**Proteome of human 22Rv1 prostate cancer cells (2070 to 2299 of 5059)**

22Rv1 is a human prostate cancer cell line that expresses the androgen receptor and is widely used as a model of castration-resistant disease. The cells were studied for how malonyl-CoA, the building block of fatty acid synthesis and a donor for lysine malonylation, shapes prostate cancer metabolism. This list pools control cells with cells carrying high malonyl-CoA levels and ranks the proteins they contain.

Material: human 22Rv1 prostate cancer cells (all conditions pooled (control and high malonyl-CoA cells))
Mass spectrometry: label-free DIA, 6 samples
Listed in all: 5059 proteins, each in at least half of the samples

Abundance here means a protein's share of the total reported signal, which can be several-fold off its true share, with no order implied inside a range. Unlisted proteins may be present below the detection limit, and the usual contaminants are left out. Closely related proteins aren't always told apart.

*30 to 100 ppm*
ABCD1, ATP-binding cassette sub-family D member 1
ACP1, Low molecular weight phosphotyrosine protein phosphatase
ADSL, Adenylosuccinate lyase
AFG2A, ATPase family gene 2 protein homolog A
AGO2, Protein argonaute-2
AKAP13, A-kinase anchor protein 13
AKR7A2, Aflatoxin B1 aldehyde reductase member 2
AMPD2, AMP deaminase 2
AP3D1, AP-3 complex subunit delta-1
AP3M1, AP-3 complex subunit mu-1
ARAP1, Arf-GAP with Rho-GAP domain, ANK repeat and PH domain-containing protein 1
ARFGEF2, Brefeldin A-inhibited guanine nucleotide-exchange protein 2
ARFIP2, Arfaptin-2
ARHGAP1, Rho GTPase-activating protein 1
ASH2L, Set1/Ash2 histone methyltransferase complex subunit ASH2
ATP13A1, Endoplasmic reticulum transmembrane helix translocase
ATP2C1, Calcium-transporting ATPase type 2C member 1
ATP6V1H, V-type proton ATPase subunit H
AXL, Tyrosine-protein kinase receptor UFO
BCS1L, Mitochondrial chaperone BCS1
BOLA2, BolA-like protein 2
BROX, BRO1 domain-containing protein BROX
BYSL, Bystin
CARM1, Histone-arginine methyltransferase CARM1
CASK, Peripheral plasma membrane protein CASK
CAV2, Caveolin-2
CBX1, Chromobox protein homolog 1
CCNK, Cyclin-K
CD46, Membrane cofactor protein
CDC73, Parafibromin
CDK12, Cyclin-dependent kinase 12
CDK5RAP3, CDK5 regulatory subunit-associated protein 3
CHTF18, Chromosome transmission fidelity protein 18 homolog
CLU, Clusterin
COA7, Cytochrome c oxidase assembly factor 7
COX20, Cytochrome c oxidase assembly protein COX20, mitochondrial
CSNK1A1/CSNK1A1L, Casein kinase I isoform alpha
CSRP2, Cysteine and glycine-rich protein 2
CSTF2T, Cleavage stimulation factor subunit 2 tau variant
CTBP1, C-terminal-binding protein 1
CUL1, Cullin-1
DAGLB, Diacylglycerol lipase-beta
DCTD, Deoxycytidylate deaminase
DECR2, Peroxisomal 2,4-dienoyl-CoA reductase [(3E)-enoyl-CoA-producing]
DENR, Density-regulated protein
DHX8, ATP-dependent RNA helicase DHX8
DIABLO, Diablo IAP-binding mitochondrial protein
DLG1, Disks large homolog 1
DPM1, Dolichol-phosphate mannosyltransferase subunit 1
DPP3, Dipeptidyl peptidase 3
DRAP1, Dr1-associated corepressor
DSC2, Desmocollin-2
DTYMK, Thymidylate kinase
EED, Polycomb protein EED
EEFSEC, Selenocysteine-specific elongation factor
EIF2B4, Translation initiation factor eIF2B subunit delta
EIF4E, Eukaryotic translation initiation factor 4E
ELOA, Elongin-A
EPHA2, Ephrin type-A receptor 2
ERCC6, DNA excision repair protein ERCC-6
ERLIN1, Erlin-1
ESF1, ESF1 homolog
EXOSC7, Exosome complex component RRP42
EXOSC9, Exosome complex component RRP45
FAF1, FAS-associated factor 1
FDFT1, Squalene synthase
FKBP1A, Peptidyl-prolyl cis-trans isomerase FKBP1A
FNDC3A, Fibronectin type-III domain-containing protein 3A
GAR1, H/ACA ribonucleoprotein complex subunit 1
GCC2, GRIP and coiled-coil domain-containing protein 2
GCDH, Glutaryl-CoA dehydrogenase, mitochondrial
GET3, ATPase GET3
GLS, Glutaminase kidney isoform, mitochondrial
GOSR1, Golgi SNAP receptor complex member 1
GPHN, Gephyrin
GRWD1, Glutamate-rich WD repeat-containing protein 1
GSK3B, Glycogen synthase kinase-3 beta
GTF3C5, General transcription factor 3C polypeptide 5
HAX1, HCLS1-associated protein X-1
HINT2, Adenosine 5'-monophosphoramidase HINT2
HSPBP1, Hsp70-binding protein 1
IL18, Interleukin-18
ILK, Scaffold protein ILK
IPO8, Importin-8
ITPA, Inosine triphosphate pyrophosphatase
KDM3B, Lysine-specific demethylase 3B
KGD4, Alpha-ketoglutarate dehydrogenase component 4
KIF2C, Kinesin-like protein KIF2C
KIFC1, Kinesin-like protein KIFC1
KLC2, Kinesin light chain 2
KPNA3, Importin subunit alpha-4
KRT87P/KRT86/KRT83/…, Putative keratin-87 protein
LARP7, La-related protein 7
LEMD3, Inner nuclear membrane protein Man1
LEO1, RNA polymerase-associated protein LEO1
LIG3, DNA ligase 3
LIN7C, Protein lin-7 homolog C
LLGL1, Lethal(2) giant larvae protein homolog 1
LUZP1, Leucine zipper protein 1
LYPD3, Ly6/PLAUR domain-containing protein 3
MAK16, Protein MAK16 homolog
MCMBP, Mini-chromosome maintenance complex-binding protein
MFSD12, Major facilitator superfamily domain-containing protein 12
MMAB, Corrinoid adenosyltransferase MMAB
MORF4L2, Mortality factor 4-like protein 2
MPI, Mannose-6-phosphate isomerase
MPST, 3-mercaptopyruvate sulfurtransferase
MRPL46, Large ribosomal subunit protein mL46
MRPL58, Large ribosomal subunit protein mL62
MRPS16, Small ribosomal subunit protein bS16m
MRPS18A, Large ribosomal subunit protein mL66
MT-ND4, NADH-ubiquinone oxidoreductase chain 4
MTCH1, Mitochondrial carrier homolog 1
MTIF2, Translation initiation factor IF-2, mitochondrial
MTX2, Metaxin-2
NBN, Nibrin
NCOA5, Nuclear receptor coactivator 5
NDUFB4, NADH dehydrogenase [ubiquinone] 1 beta subcomplex subunit 4
NDUFB8, NADH dehydrogenase [ubiquinone] 1 beta subcomplex subunit 8, mitochondrial
NEK9, Serine/threonine-protein kinase Nek9
NELFA, Negative elongation factor A
NFIC, Nuclear factor 1 C-type
NFKB1, Nuclear factor NF-kappa-B p105 subunit
NFS1, Cysteine desulfurase
NIT1, Deaminated glutathione amidase
NLN, Neurolysin, mitochondrial
NMD3, 60S ribosomal export protein NMD3
NOP10, H/ACA ribonucleoprotein complex subunit 3
NOP9, Nucleolar protein 9
NPC1, NPC intracellular cholesterol transporter 1
NSUN5, 28S rRNA (cytosine-C(5))-methyltransferase
NT5C2, Cytosolic purine 5'-nucleotidase
NT5DC1, 5'-nucleotidase domain-containing protein 1
NUP35, Nucleoporin NUP35
OAT, Ornithine aminotransferase, mitochondrial
OTULIN, Ubiquitin thioesterase otulin
PCK2, Phosphoenolpyruvate carboxykinase [GTP], mitochondrial
PCM1, Pericentriolar material 1 protein
PEX19, Peroxisomal biogenesis factor 19
PGLS, 6-phosphogluconolactonase
PHPT1, 14 kDa phosphohistidine phosphatase
PLAUR, Urokinase plasminogen activator surface receptor
PNO1, RNA-binding protein PNO1
POLDIP3, Polymerase delta-interacting protein 3
POLR1C, DNA-directed RNA polymerases I and III subunit RPAC1
POLR1G, DNA-directed RNA polymerase I subunit RPA34
PPAN, Suppressor of SWI4 1 homolog
PPID, Peptidyl-prolyl cis-trans isomerase D
PPIL4, Peptidyl-prolyl cis-trans isomerase-like 4
PPP1R10, Serine/threonine-protein phosphatase 1 regulatory subunit 10
PPP4R3A, Serine/threonine-protein phosphatase 4 regulatory subunit 3A
PPP6C, Serine/threonine-protein phosphatase 6 catalytic subunit
PPWD1, Peptidylprolyl isomerase domain and WD repeat-containing protein 1
PRCC, Proline-rich protein PRCC
PRCP, Lysosomal Pro-X carboxypeptidase
PRIM1, DNA primase small subunit
PRKAA1, 5'-AMP-activated protein kinase catalytic subunit alpha-1
PRMT3, Protein arginine N-methyltransferase 3
PRP4K, Serine/threonine-protein kinase PRP4 homolog
PRPF31, U4/U6 small nuclear ribonucleoprotein Prp31
PRPF38A, Pre-mRNA-splicing factor 38A
PRRC2A, Protein PRRC2A
PSMG1, Proteasome assembly chaperone 1
PTPN23, Tyrosine-protein phosphatase non-receptor type 23
PTPRJ, Receptor-type tyrosine-protein phosphatase eta
QKI, KH domain-containing RNA-binding protein QKI
QRICH1, Transcriptional regulator QRICH1
RAB32, Ras-related protein Rab-32
RAB5B, Ras-related protein Rab-5B
RBM17, Splicing factor 45
RBM27, RNA-binding protein 27
RETSAT, All-trans-retinol 13,14-reductase
RNF20, E3 ubiquitin-protein ligase BRE1A
RRAGC, Ras-related GTP-binding protein C
RRS1, Ribosome biogenesis regulatory protein homolog
SEC11A, Signal peptidase complex catalytic subunit SEC11A
SEC62, Translocation protein SEC62
SF3B4, Splicing factor 3B subunit 4
SFXN4, Sideroflexin-4
SGPL1, Sphingosine-1-phosphate lyase 1
SH3GL1, Endophilin-A2
SHC1, SHC-transforming protein 1
SMARCA2, SWI/SNF-related matrix-associated actin-dependent regulator of chromatin subfamily A member 2
SMARCD1, SWI/SNF-related matrix-associated actin-dependent regulator of chromatin subfamily D member 1
SMARCD2, SWI/SNF-related matrix-associated actin-dependent regulator of chromatin subfamily D member 2
SMCHD1, Structural maintenance of chromosomes flexible hinge domain-containing protein 1
SNX1, Sorting nexin-1
SPEN, Msx2-interacting protein
SPOUT1, 28S rRNA (uridine-N(3))-methyltransferase
STEAP3, Metalloreductase STEAP3
STK26, Serine/threonine-protein kinase 26
STRN, Striatin
STX4, Syntaxin-4
STX5, Syntaxin-5
STXBP2, Syntaxin-binding protein 2
SURF2, Surfeit locus protein 2
SYNPO, Synaptopodin
SYPL1, Synaptophysin-like protein 1
TBC1D15, TBC1 domain family member 15
TFCP2, Alpha-globin transcription factor CP2
TIA1, Cytotoxic granule associated RNA binding protein TIA1
TIMM23/TIMM23B, Mitochondrial import inner membrane translocase subunit Tim23
TIPRL, TIP41-like protein
TMCO1, Calcium load-activated calcium channel
TMSB4X, Thymosin beta-4
TMX3, Protein disulfide-isomerase TMX3
TRIM33, E3 ubiquitin-protein ligase TRIM33
TRMT1, tRNA (guanine(26)-N(2))-dimethyltransferase
TRMT2A, tRNA (uracil-5-)-methyltransferase homolog A
TUBB6, Tubulin beta-6 chain
TUFT1, Tuftelin
TXLNA, Alpha-taxilin
TXNDC17, Thioredoxin domain-containing protein 17
UBE2K, Ubiquitin-conjugating enzyme E2 K
UBE2V2, Ubiquitin-conjugating enzyme E2 variant 2
UBQLN2, Ubiquilin-2
UBXN6, UBX domain-containing protein 6
UBXN7, UBX domain-containing protein 7
UQCR10, Cytochrome b-c1 complex subunit 9
UQCRQ, Cytochrome b-c1 complex subunit 8
USP47, Ubiquitin carboxyl-terminal hydrolase 47
UTP6, U3 small nucleolar RNA-associated protein 6 homolog
VIRMA, Protein virilizer homolog
WDR46, WD repeat-containing protein 46
WTAP, Pre-mRNA-splicing regulator WTAP
XPC, DNA repair protein complementing XP-C cells
YAP1, Transcriptional coactivator YAP1
ZFPL1, Zinc finger protein-like 1
ZNF622, Cytoplasmic 60S subunit biogenesis factor ZNF622
ZNRD2, Protein ZNRD2